**Candida albicans FDH1, Formate dehydrogenase**

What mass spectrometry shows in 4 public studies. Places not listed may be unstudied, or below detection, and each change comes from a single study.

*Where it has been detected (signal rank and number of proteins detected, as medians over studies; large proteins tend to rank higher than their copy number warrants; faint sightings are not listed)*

- bone marrow-derived macrophages (Mus musculus with Candida albicans) [rank 230 of 9300 (1 study)]
- cultured cells [rank 560 of 3800 (2 studies, 550 to 570)]

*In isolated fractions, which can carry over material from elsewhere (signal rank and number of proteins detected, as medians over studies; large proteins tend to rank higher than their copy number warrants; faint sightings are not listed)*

- biofilm, extracellular vesicles [rank 100 of 400 (1 study)]